Caenorhabditis elegans jac-1 (Juxtamembrane domain-associated catenin)

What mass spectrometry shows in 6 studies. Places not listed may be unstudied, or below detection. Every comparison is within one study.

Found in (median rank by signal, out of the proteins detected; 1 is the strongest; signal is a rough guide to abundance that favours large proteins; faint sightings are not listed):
whole organism [rank 2200 of 4200 (2 studies, 1200 to 3100)]
young adult [rank 2500 of 5200 (2 studies, 1800 to 3300)]
L4 larva [rank 3300 of 6000 (1 study)]
whole body [rank 3600 of 5300 (1 study)]

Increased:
whole adult Caenorhabditis elegans worms fed E. coli HT115; adult day 12 vs adult day 2, both control RNAi: 1.9x (n=5)